# Arabidopsis thaliana PDC2 (Pyruvate decarboxylase 2) [Q9FFT4]

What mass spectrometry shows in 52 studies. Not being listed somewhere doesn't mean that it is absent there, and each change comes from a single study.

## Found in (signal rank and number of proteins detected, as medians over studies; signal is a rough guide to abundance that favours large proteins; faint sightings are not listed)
- cell suspension culture: no. 270 of 4800 (1 study)
- dry seed: no. 450 of 2800 (1 study)
- seed: no. 340 of 1400 (3 studies, 270 to 710)
- leaf epidermis (Arabidopsis thaliana with Fusarium graminearum): no. 650 of 3600 (1 study)
- cultured cells: no. 860 of 5100 (2 studies, 830 to 880)
- leaf epidermis: no. 760 of 3700 (1 study)
- mature pollen: no. 1400 of 3700 (1 study)
- root: no. 1700 of 5700 (6 studies, 400 to 3100)
- shoot: no. 1800 of 6000 (3 studies, 650 to 3700)
- whole plant: no. 1700 of 4600 (5 studies, 1000 to 1800)
- leaf: no. 1300 of 2600 (9 studies, middle half 740 to 1400)
- seedling (Arabidopsis thaliana with Actinacidiphila cocklensis): no. 1300 of 2400 (1 study)
- seedling (Arabidopsis thaliana with Actinacidiphila bryophytorum): no. 1300 of 2400 (1 study)
- seedling: no. 2000 of 4700 (13 studies, middle half 1500 to 2500)
- rosette: no. 1700 of 3100 (4 studies, 1000 to 3600)

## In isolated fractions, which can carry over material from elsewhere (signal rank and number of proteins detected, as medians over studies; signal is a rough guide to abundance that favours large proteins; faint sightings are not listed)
- cultured cells, clathrin-coated vesicles: no. 55 of 3400 (1 study)
- cell suspension culture, soluble fraction: no. 250 of 6000 (1 study)
- leaf, ammonium sulfate fraction: no. 130 of 1300 (1 study)
- seed, monosomes: no. 400 of 6300 (1 study)
- seed, polysomes: no. 660 of 5300 (1 study)

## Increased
- iron deficiency vs control [rosette leaves of hydroponically grown Arabidopsis thaliana Col-0 plants]: 2.6x (n=4)
- simultaneous copper and iron deficiency vs control [rosette leaves of hydroponically grown Arabidopsis thaliana Col-0 plants]: 1.9x (n=4)
- Cvi-0 vs Col-0, imbibed seeds, monosomal fraction [seeds of Arabidopsis thaliana accession Cvi-0 vs seeds of Arabidopsis thaliana accession Col-0]: 2.9x (n=3)
- Cvi-0 vs Col-0, imbibed seeds, polysomal fraction [seeds of Arabidopsis thaliana accession Cvi-0 vs seeds of Arabidopsis thaliana accession Col-0]: 4.3x (n=3)
- snap33-1 mutant vs wild type [12-day-old Arabidopsis thaliana seedlings]: 1.5x (n=3)
- var1-1 mutant vs wild type, under cold stress at 12 °C [whole Arabidopsis thaliana plants]: 1.9x (n=3)
- light-grown vs dark-grown [Arabidopsis thaliana cell suspension cultures]: 1.5x (n=4)
- nitrogen starvation vs control with nitrogen [Arabidopsis thaliana Col-0 plants]: 1.6x (n=4)
- nitrogen starvation vs control with nitrogen, in atg5 knockout [Arabidopsis thaliana plants]: 2x (n=4)
- nitrogen starvation vs control with nitrogen, in atg7 knockout [Arabidopsis thaliana plants]: 1.9x (n=4)
- nitrogen starvation vs control with nitrogen, in atg8 nine-gene mutant [Arabidopsis thaliana plants]: 2x (n=4)

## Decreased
- 10 mM KNO3 vs 1 mM KNO3, in Col-0 wild type [roots of 11-day-old Arabidopsis thaliana seedlings]: 1.5x (n=4)
- 10 mM KNO3 vs 1 mM KNO3, in nlp7 mutant [roots of 11-day-old Arabidopsis thaliana seedlings]: 1.8x (n=4)
- 10 mM KNO3 vs 1 mM KNO3, in anac mutant [roots of 11-day-old Arabidopsis thaliana seedlings]: 1.9x (n=3)
- 48 h vs 26 h after imbibition [seeds of Arabidopsis thaliana Col-0]: 3.4x (n=3)
- 72 h vs 48 h after imbibition [seeds of Arabidopsis thaliana Col-0]: 8.7x (n=3)
- imbibed (48 h) vs freshly harvested seeds, polysomal fraction [seeds of Arabidopsis thaliana accession Col-0]: 2.9x (n=3)

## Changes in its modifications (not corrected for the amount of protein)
- K378 ubiquitination (K-ε-GG) (Q9FFT4): dexamethasone (10 µM, 6 h, VND7 induction) vs mock, in VND7-VP16-GR line [10-day-old Arabidopsis thaliana seedlings]: 2.2x lower (n=4)